# Macaca mulatta PPP2CB, Serine/threonine-protein phosphatase

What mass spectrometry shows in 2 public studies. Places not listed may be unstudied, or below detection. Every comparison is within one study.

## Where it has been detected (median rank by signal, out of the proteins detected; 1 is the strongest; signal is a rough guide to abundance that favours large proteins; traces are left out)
  supramarginal gyrus | rank 220 of 6200 (1 study)
  thymus | rank 230 of 6800 (1 study)
  hypothalamus | rank 260 of 6100 (1 study)
  frontal pole | rank 310 of 6000 (1 study)
  ovary | rank 270 of 4400 (1 study)
  adrenal gland | rank 350 of 7100 (1 study)
  carotid artery | rank 300 of 4500 (1 study)
  pituitary gland | rank 400 of 7200 (1 study)
  lung | rank 380 of 6200 (1 study)
  fallopian tube | rank 400 of 6400 (1 study)
  spleen | rank 400 of 6400 (1 study)
  uterus | rank 380 of 4800 (1 study)
  femoral artery | rank 360 of 3500 (1 study)
  thyroid gland | rank 460 of 5000 (1 study)
  duodenum | rank 500 of 5900 (1 study)
  femoral vein | rank 390 of 3300 (1 study)
  stomach | rank 550 of 6600 (1 study)
  superior temporal gyrus | rank 540 of 6000 (1 study)
  kidney | rank 560 of 5900 (1 study)
  ileocecum | rank 550 of 5300 (1 study)
  pancreas | rank 590 of 5300 (1 study)
  heart | rank 470 of 3300 (1 study)
  facial skin | rank 510 of 3400 (1 study)
  dorsolateral prefrontal cortex | rank 370 of 1100 (1 study)
  entorhinal cortex | rank 420 of 1300 (1 study)
  primary visual cortex | rank 460 of 1200 (1 study)
  liver | rank 1200 of 4900 (1 study)